**Sus scrofa FDX2 (Ferredoxin-2, mitochondrial) [A0A287ACW7]**

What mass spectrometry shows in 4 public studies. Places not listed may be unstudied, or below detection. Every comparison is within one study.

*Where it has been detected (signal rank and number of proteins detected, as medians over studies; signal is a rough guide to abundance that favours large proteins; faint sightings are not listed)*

heart left ventricle	#1800 of 3500 (1 study)
pancreas	#3600 of 6900 (1 study)
cerebral cortex	#2900 of 4600 (1 study)
pancreatic ductal organoids	#4300 of 8300 (1 study)